Proteome of wild-type mouse alveolar macrophages treated with vehicle (1 to 250 of 4009)

Alveolar macrophages are the resident phagocytes of the lung airspaces and a first line of defence against inhaled bacteria such as Streptococcus pneumoniae. These cells came from wild-type mice and were treated with vehicle only. They serve as the baseline for stimulation with glucosyl-diacylglycerol, a pneumococcal glycolipid recognised by the C-type lectin receptor Mincle.

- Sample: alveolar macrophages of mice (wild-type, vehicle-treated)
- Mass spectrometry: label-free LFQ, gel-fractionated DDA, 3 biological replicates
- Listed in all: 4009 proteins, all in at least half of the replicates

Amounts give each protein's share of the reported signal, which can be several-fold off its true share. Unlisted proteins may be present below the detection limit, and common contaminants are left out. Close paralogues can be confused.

H4c1 (Histone H4) [P62806]: 10%; Myh9 (Myosin-9) [Q8VDD5]: 3.2%; Vim (Vimentin) [P20152]: 2.4%; Flna (Filamin-A) [Q8BTM8]: 2.1%; Anxa2 (Annexin A2) [P07356]: 2%; Lcp1 (Plastin-2) [Q61233]: 2%; Iqgap1 (Ras GTPase-activating-like protein IQGAP1) [Q9JKF1]: 2%; Prdx1 (Peroxiredoxin-1) [P35700]: 1.9%; Lmna (Prelamin-A/C) [P48678]: 1.3%; Cltc (Clathrin heavy chain 1) [Q68FD5]: 1.2%; Ftl1 (Ferritin light chain 1) [P29391]: 1.1%; Lgals3 (Galectin-3) [P16110]: 0.87%; Gapdh (Glyceraldehyde-3-phosphate dehydrogenase) [P16858]: 0.87%; Cfl1 (Cofilin-1) [P18760]: 0.85%; Anxa5 (Annexin A5) [P48036]: 0.83%; Tkt (Transketolase) [P40142]: 0.77%; Hspa8 (Heat shock cognate 71 kDa protein) [P63017]: 0.69%; Chil3 (Chitinase-like protein 3) [O35744]: 0.68%; Myof (Myoferlin) [Q69ZN7]: 0.67%; Hspa5 (Endoplasmic reticulum chaperone BiP) [P20029]: 0.57%; Atp5f1b (ATP synthase F(1) complex catalytic subunit beta, mitochondrial) [P56480]: 0.54%; Msn (Moesin) [P26041]: 0.53%; Cotl1 (Coactosin-like protein) [Q9CQI6]: 0.52%; Hsp90b1 (Endoplasmin) [P08113]: 0.51%; Ctsd (Cathepsin D) [P18242]: 0.5%; Ppia (Peptidyl-prolyl cis-trans isomerase A) [P17742]: 0.49%.
Hsp90ab1 (Heat shock protein HSP 90-beta) [P11499]: 0.48%; Myl6 (Myosin light polypeptide 6) [Q60605]: 0.48%; Fth1 (Ferritin heavy chain) [P09528]: 0.47%; Atp5f1a (ATP synthase F(1) complex subunit alpha, mitochondrial) [Q03265]: 0.47%; Pdia3 (Protein disulfide-isomerase A3) [P27773]: 0.45%; Dync1h1 (Cytoplasmic dynein 1 heavy chain 1) [Q9JHU4]: 0.45%; Tagln2 (Transgelin-2) [Q9WVA4]: 0.45%; Ctsh (Pro-cathepsin H) [P49935]: 0.43%; Atp6v0c (V-type proton ATPase 16 kDa proteolipid subunit c) [P63082]: 0.39%; Eef1a1 (Elongation factor 1-alpha 1) [P10126]: 0.38%; Eef2 (Elongation factor 2) [P58252]: 0.38%; Anxa1 (Annexin A1) [P10107]: 0.37%; Aldoa (Fructose-bisphosphate aldolase A) [P05064]: 0.37%; Pfn1 (Profilin-1) [P62962]: 0.35%; Cap1 (Adenylyl cyclase-associated protein 1) [P40124]: 0.34%; Eno1 (Alpha-enolase) [P17182]: 0.33%; Tln1 (Talin-1) [P26039]: 0.33%; Asah1 (Acid ceramidase) [Q9WV54]: 0.33%; Cbr2 (Carbonyl reductase [NADPH] 2) [P08074]: 0.32%; Lyz2 (Lysozyme C-2) [P08905]: 0.3%; Arpc4 (Actin-related protein 2/3 complex subunit 4) [P59999]: 0.3%; Prdx5 (Peroxiredoxin-5, mitochondrial) [P99029]: 0.29%; Txn (Thioredoxin) [P10639]: 0.29%; Wdr1 (WD repeat-containing protein 1) [O88342]: 0.27%; Atp6v1a (V-type proton ATPase catalytic subunit A) [P50516]: 0.27%; Pgd (6-phosphogluconate dehydrogenase, decarboxylating) [Q9DCD0]: 0.27%.
Ctss (Cathepsin S) [O70370]: 0.26%; Tgm2 (Protein-glutamine gamma-glutamyltransferase 2) [P21981]: 0.25%; Anxa4 (Annexin A4) [P97429]: 0.24%; Vcp (Transitional endoplasmic reticulum ATPase) [Q01853]: 0.24%; Ywhaz (14-3-3 protein zeta/delta) [P63101]: 0.23%; P4hb (Protein disulfide-isomerase) [P09103]: 0.23%; Slc25a5 (ADP/ATP translocase 2) [P51881]: 0.23%; Taldo1 (Transaldolase) [Q93092]: 0.22%; Rps13 (Small ribosomal subunit protein uS15) [P62301]: 0.22%; Coro1a (Coronin-1A) [O89053]: 0.21%; Arhgdia (Rho GDP-dissociation inhibitor 1) [Q99PT1]: 0.21%; Hadha (Trifunctional enzyme subunit alpha, mitochondrial) [Q8BMS1]: 0.2%; Rab7a (Ras-related protein Rab-7a) [P51150]: 0.2%; Glud1 (Glutamate dehydrogenase 1, mitochondrial) [P26443]: 0.2%; Hmox1 (Heme oxygenase 1) [P14901]: 0.2%; Arpc2 (Actin-related protein 2/3 complex subunit 2) [Q9CVB6]: 0.2%; Rps16 (Small ribosomal subunit protein uS9) [P14131]: 0.2%; Actn1 (Alpha-actinin-1) [Q7TPR4]: 0.19%; Eif5a (Eukaryotic translation initiation factor 5A-1) [P63242]: 0.18%; Lgals1 (Galectin-1) [P16045]: 0.18%; Gdi2 (Rab GDP dissociation inhibitor beta) [Q61598]: 0.18%; Nceh1 (Neutral cholesterol ester hydrolase 1) [Q8BLF1]: 0.17%; Capg (Macrophage-capping protein) [P24452]: 0.17%; Esyt1 (Extended synaptotagmin-1) [Q3U7R1]: 0.17%; Hspd1 (60 kDa heat shock protein, mitochondrial) [P63038]: 0.17%; Rps9 (Small ribosomal subunit protein uS4) [Q6ZWN5]: 0.16%.
Itgb2 (Integrin beta-2) [P11835]: 0.16%; Mdh2 (Malate dehydrogenase, mitochondrial) [P08249]: 0.16%; Npc2 (NPC intracellular cholesterol transporter 2) [Q9Z0J0]: 0.16%; Rab14 (Ras-related protein Rab-14) [Q91V41]: 0.16%; Arpc3 (Actin-related protein 2/3 complex subunit 3) [Q9JM76]: 0.16%; H2az2/H2az1 (Histone H2A.V) [Q3THW5]: 0.16%; Pygl (Glycogen phosphorylase, liver form) [Q9ET01]: 0.16%; Vdac2 (Non-selective voltage-gated ion channel VDAC2) [Q60930]: 0.16%; Vat1 (Synaptic vesicle membrane protein VAT-1 homolog) [Q62465]: 0.15%; Fabp5 (Fatty acid-binding protein 5) [Q05816]: 0.15%; Actn4 (Alpha-actinin-4) [P57780]: 0.15%; Ptpn6 (Tyrosine-protein phosphatase non-receptor type 6) [P29351]: 0.15%; Niban1 (Protein Niban 1) [Q3UW53]: 0.14%; Stom (Stomatin) [P54116]: 0.14%; Vps35 (Vacuolar protein sorting-associated protein 35) [Q9EQH3]: 0.14%; Serpinb1a (Leukocyte elastase inhibitor A) [Q9D154]: 0.14%; Cndp2 (Cytosolic non-specific dipeptidase) [Q9D1A2]: 0.14%; Tpm3 (Tropomyosin alpha-3 chain) [P21107]: 0.14%; Rnh1 (Ribonuclease inhibitor) [Q91VI7]: 0.14%; Alox5ap (Arachidonate 5-lipoxygenase-activating protein) [P30355]: 0.14%; Rps7 (Small ribosomal subunit protein eS7) [P62082]: 0.14%; Ldha (L-lactate dehydrogenase A chain) [P06151]: 0.14%; Tpp1 (Tripeptidyl-peptidase 1) [O89023]: 0.14%; Akr1b1 (Aldo-keto reductase family 1 member B1) [P45376]: 0.14%; Ppib (Peptidyl-prolyl cis-trans isomerase B) [P24369]: 0.14%; Rpl18 (Large ribosomal subunit protein eL18) [P35980]: 0.14%.
Actr3 (Actin-related protein 3) [Q99JY9]: 0.13%; Cyb5r3 (NADH-cytochrome b5 reductase 3) [Q9DCN2]: 0.13%; Actr2 (Actin-related protein 2) [P61161]: 0.13%; Dpysl2 (Dihydropyrimidinase-related protein 2) [O08553]: 0.13%; Myl12b (Myosin regulatory light chain 12B) [Q3THE2]: 0.13%; Cyb5a (Cytochrome b5) [P56395]: 0.13%; Napsa (Napsin-A) [O09043]: 0.13%; Hnrnpu (Heterogeneous nuclear ribonucleoprotein U) [Q8VEK3]: 0.13%; Ctsc (Dipeptidyl peptidase 1) [P97821]: 0.13%; Mvp (Major vault protein) [Q9EQK5]: 0.13%; Pdia4 (Protein disulfide-isomerase A4) [P08003]: 0.13%; Actb (Actin, cytoplasmic 1) [P60710]: 0.13%; Fabp1 (Fatty acid-binding protein, liver) [P12710]: 0.13%; Rpn1 (Dolichyl-diphosphooligosaccharide--protein glycosyltransferase subunit 1) [Q91YQ5]: 0.13%; Gstm1 (Glutathione S-transferase Mu 1) [P10649]: 0.13%; Ptprc (Receptor-type tyrosine-protein phosphatase C) [P06800]: 0.12%; Idh1 (Isocitrate dehydrogenase [NADP] cytoplasmic) [O88844]: 0.12%; Rpl23a (Large ribosomal subunit protein uL23) [P62751]: 0.12%; Cstb (Cystatin-B) [Q62426]: 0.12%; Dstn (Destrin) [Q9R0P5]: 0.12%; Fabp4 (Fatty acid-binding protein, adipocyte) [P04117]: 0.12%; Ncl (Nucleolin) [P09405]: 0.12%; Dock2 (Dedicator of cytokinesis protein 2) [Q8C3J5]: 0.12%; Hist1h2ap/Hist1h2ao/Hist1h2an/… (Histone H2A type 1-P) [C0HKE9]: 0.12%; Tppp3 (Tubulin polymerization-promoting protein family member 3) [Q9CRB6]: 0.12%; Rps3 (Small ribosomal subunit protein uS3) [P62908]: 0.12%.
Canx (Calnexin) [P35564]: 0.12%; Rps20 (Small ribosomal subunit protein uS10) [P60867]: 0.12%; Rpl27 (Large ribosomal subunit protein eL27) [P61358]: 0.12%; Ywhae (14-3-3 protein epsilon) [P62259]: 0.11%; Rps25 (Small ribosomal subunit protein eS25) [P62852]: 0.11%; Serpina3k (Serine protease inhibitor A3K) [P07759]: 0.11%; Atp5po (ATP synthase peripheral stalk subunit OSCP, mitochondrial) [Q9DB20]: 0.11%; Rps18 (Small ribosomal subunit protein uS13) [P62270]: 0.11%; Hyou1 (Hypoxia up-regulated protein 1) [Q9JKR6]: 0.11%; Ctsb (Cathepsin B) [P10605]: 0.11%; Ezr (Ezrin) [P26040]: 0.1%; Aco2 (Aconitate hydratase, mitochondrial) [Q99KI0]: 0.1%; Vdac1 (Non-selective voltage-gated ion channel VDAC1) [Q60932]: 0.1%; Rpn2 (Dolichyl-diphosphooligosaccharide--protein glycosyltransferase subunit 2) [Q9DBG6]: 0.1%; Akr1a1 (Aldo-keto reductase family 1 member A1) [Q9JII6]: 0.1%; Blvra (Biliverdin reductase A) [Q9CY64]: 0.1%; Eif4a1 (Eukaryotic initiation factor 4A-I) [P60843]: 0.1%; Clic1 (Chloride intracellular channel protein 1) [Q9Z1Q5]: 0.1%; Calr (Calreticulin) [P14211]: 0.1%; Hsp90aa1 (Heat shock protein HSP 90-alpha) [P07901]: 0.1%; Calm3/Calm2/Calm1 (Calmodulin-3) [P0DP28]: 0.099%; Lrp1 (Prolow-density lipoprotein receptor-related protein 1) [Q91ZX7]: 0.098%; Mrc1 (Macrophage mannose receptor 1) [Q61830]: 0.098%; Hspa9 (Stress-70 protein, mitochondrial) [P38647]: 0.098%; Rplp0 (Large ribosomal subunit protein uL10) [P14869]: 0.097%; Lsp1 (Lymphocyte-specific protein 1) [P19973]: 0.097%.
Copa (Coatomer subunit alpha) [Q8CIE6]: 0.096%; Anxa6 (Annexin A6) [P14824]: 0.096%; Bpifb1 (BPI fold-containing family B member 1) [Q61114]: 0.095%; Rps15a (Small ribosomal subunit protein uS8) [P62245]: 0.095%; Snd1 (Staphylococcal nuclease domain-containing protein 1) [Q78PY7]: 0.094%; Atp6v1b2 (V-type proton ATPase subunit B, brain isoform) [P62814]: 0.094%; Pzp (Pregnancy zone protein) [Q61838]: 0.093%; Pkm (Pyruvate kinase PKM) [P52480]: 0.092%; Rab1a (Ras-related protein Rab-1A) [P62821]: 0.092%; Rps4x (Small ribosomal subunit protein eS4) [P62702]: 0.092%; Hbb-b1 (Hemoglobin subunit beta-1) [P02088]: 0.092%; Atp5pb (ATP synthase peripheral stalk subunit b, mitochondrial) [Q9CQQ7]: 0.091%; Coro1b (Coronin-1B) [Q9WUM3]: 0.091%; Tubb5 (Tubulin beta-5 chain) [P99024]: 0.091%; Rps2 (Small ribosomal subunit protein uS5) [P25444]: 0.091%; Diaph1 (Protein diaphanous homolog 1) [O08808]: 0.091%; Fasn (Fatty acid synthase) [P19096]: 0.09%; Hsd17b4 (Peroxisomal multifunctional enzyme type 2) [P51660]: 0.09%; Capza2 (F-actin-capping protein subunit alpha-2) [P47754]: 0.09%; Rpl11 (Large ribosomal subunit protein uL5) [Q9CXW4]: 0.089%; Myh14 (Myosin-14) [Q6URW6]: 0.088%; Rpl31 (Large ribosomal subunit protein eL31) [P62900]: 0.088%; Abhd12 (Lysophosphatidylserine lipase ABHD12) [Q99LR1]: 0.087%; Hba (Hemoglobin subunit alpha) [P01942]: 0.087%; Aprt (Adenine phosphoribosyltransferase) [P08030]: 0.087%; Uba1 (Ubiquitin-like modifier-activating enzyme 1) [Q02053]: 0.087%.
Cmpk1 (UMP-CMP kinase) [Q9DBP5]: 0.087%; Rpl4 (Large ribosomal subunit protein uL4) [Q9D8E6]: 0.086%; Arpc1b (Actin-related protein 2/3 complex subunit 1B) [Q9WV32]: 0.086%; Pdcd6ip (Programmed cell death 6-interacting protein) [Q9WU78]: 0.086%; Gpx1 (Glutathione peroxidase 1) [P11352]: 0.086%; Prdx2 (Peroxiredoxin-2) [Q61171]: 0.085%; Hadhb (Trifunctional enzyme subunit beta, mitochondrial) [Q99JY0]: 0.085%; Hnrnpm (Heterogeneous nuclear ribonucleoprotein M) [Q9D0E1]: 0.085%; Rpl12 (Large ribosomal subunit protein uL11) [P35979]: 0.084%; Rps14 (Small ribosomal subunit protein uS11) [P62264]: 0.084%; Coro1c (Coronin-1C) [Q9WUM4]: 0.084%; Sod1 (Superoxide dismutase [Cu-Zn]) [P08228]: 0.083%; Rpsa (Small ribosomal subunit protein uS2) [P14206]: 0.083%; Cct8 (T-complex protein 1 subunit theta) [P42932]: 0.082%; Tf (Serotransferrin) [Q921I1]: 0.082%; Rpl6 (Large ribosomal subunit protein eL6) [P47911]: 0.082%; Arpc5 (Actin-related protein 2/3 complex subunit 5) [Q9CPW4]: 0.082%; Gda (Guanine deaminase) [Q9R111]: 0.081%; Pabpc1 (Polyadenylate-binding protein 1) [P29341]: 0.081%; Arf1/Arf3 (ADP-ribosylation factor 1) [P84078]: 0.081%; Rps17 (Small ribosomal subunit protein eS17) [P63276]: 0.081%; Uggt1 (UDP-glucose:glycoprotein glucosyltransferase 1) [Q6P5E4]: 0.08%; Lta4h (Leukotriene A-4 hydrolase) [P24527]: 0.08%; Cox4i1 (Cytochrome c oxidase subunit 4 isoform 1, mitochondrial) [P19783]: 0.08%; Cpt1a (Carnitine O-palmitoyltransferase 1, liver isoform) [P97742]: 0.08%; Fermt3 (Fermitin family homolog 3) [Q8K1B8]: 0.079%.
Esd (S-formylglutathione hydrolase) [Q9R0P3]: 0.079%; C3 (Complement C3) [P01027]: 0.078%; Niban2 (Protein Niban 2) [Q8R1F1]: 0.078%; Atp1a1 (Sodium/potassium-transporting ATPase subunit alpha-1) [Q8VDN2]: 0.078%; Arhgdib (Rho GDP-dissociation inhibitor 2) [Q61599]: 0.077%; Hcls1 (Hematopoietic lineage cell-specific protein) [P49710]: 0.077%; Rpl14 (Large ribosomal subunit protein eL14) [Q9CR57]: 0.077%; Rpl10a (Large ribosomal subunit protein uL1) [P53026]: 0.077%; Capn1 (Calpain-1 catalytic subunit) [O35350]: 0.076%; Psmb1 (Proteasome subunit beta type-1) [O09061]: 0.076%; Dhx9 (ATP-dependent RNA helicase A) [O70133]: 0.076%; Capzb (F-actin-capping protein subunit beta) [P47757]: 0.075%; Blvrb (Flavin reductase (NADPH)) [Q923D2]: 0.075%; Prdx4 (Peroxiredoxin-4) [O08807]: 0.075%; Tcp1 (T-complex protein 1 subunit alpha) [P11983]: 0.074%; Rpl3 (Large ribosomal subunit protein uL3) [P27659]: 0.074%; Ywhab (14-3-3 protein beta/alpha) [Q9CQV8]: 0.072%; Gusb (Beta-glucuronidase) [P12265]: 0.071%; Itgax (Integrin alpha-X) [Q9QXH4]: 0.071%; Alox5 (Polyunsaturated fatty acid 5-lipoxygenase) [P48999]: 0.071%; Rab1b (Ras-related protein Rab-1B) [Q9D1G1]: 0.071%; Pitpna (Phosphatidylinositol transfer protein alpha isoform) [P53810]: 0.071%; Ogdh (2-oxoglutarate dehydrogenase complex component E1) [Q60597]: 0.071%; Rpl22 (Large ribosomal subunit protein eL22) [P67984]: 0.071%; Slc3a2 (Amino acid transporter heavy chain SLC3A2) [P10852]: 0.07%; Plek (Pleckstrin) [Q9JHK5]: 0.07%.
Rpl13a (Large ribosomal subunit protein uL13) [P19253]: 0.069%; Snx5 (Sorting nexin-5) [Q9D8U8]: 0.069%; Gsr (Glutathione reductase, mitochondrial) [P47791]: 0.069%; Rps10 (Small ribosomal subunit protein eS10) [P63325]: 0.069%; Pgk1 (Phosphoglycerate kinase 1) [P09411]: 0.068%; Atic (Bifunctional purine biosynthesis protein ATIC) [Q9CWJ9]: 0.068%; Clic4 (Chloride intracellular channel protein 4) [Q9QYB1]: 0.068%; Sh3bgrl (Adapter Sh3bgrl) [Q9JJU8]: 0.068%; Nampt (Nicotinamide phosphoribosyltransferase) [Q99KQ4]: 0.068%; Siglec1 (Sialoadhesin) [Q62230]: 0.067%; Syk (Tyrosine-protein kinase SYK) [P48025]: 0.067%; Rpl23 (Large ribosomal subunit protein uL14) [P62830]: 0.067%; H1-5 (Histone H1.5) [P43276]: 0.066%; Ran (GTP-binding nuclear protein Ran) [P62827]: 0.066%; Ctsz (Cathepsin Z) [Q9WUU7]: 0.066%; S100a10 (Protein S100-A10) [P08207]: 0.066%.

Alongside abundant cytoskeletal proteins (non-muscle myosin-9, vimentin, filamin-A, plastin-2), the list carries typical alveolar macrophage markers: chitinase-like protein 3 (Ym1), galectin-3, lysozyme C-2 and lysosomal cathepsins D and H. Ferritin light and heavy chains also rank high, consistent with the iron-handling role of lung macrophages.